# TYMP, Thymidine phosphorylase in Equus caballus

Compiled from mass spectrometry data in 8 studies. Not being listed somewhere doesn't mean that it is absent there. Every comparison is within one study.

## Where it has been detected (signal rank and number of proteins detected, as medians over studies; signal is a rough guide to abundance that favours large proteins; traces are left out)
- superficial digital flexor tendon — no. 260 of 4600 (1 study)
- common digital extensor tendon — no. 250 of 3800 (1 study)
- deep digital flexor tendon — no. 280 of 3900 (1 study)
- articular cartilage — no. 380 of 3000 (1 study)
- endometrium — no. 440 of 2000 (1 study)
- right atrium — no. 880 of 3900 (2 studies, 530 to 1200)
- left ventricle — no. 880 of 3600 (2 studies, 570 to 1200)
- left atrium — no. 810 of 3100 (3 studies, 560 to 1200)
- right ventricle — no. 1200 of 4600 (1 study)
- dental pulp — no. 540 of 880 (1 study)
- myofibroblasts — no. 1600 of 3200 (1 study)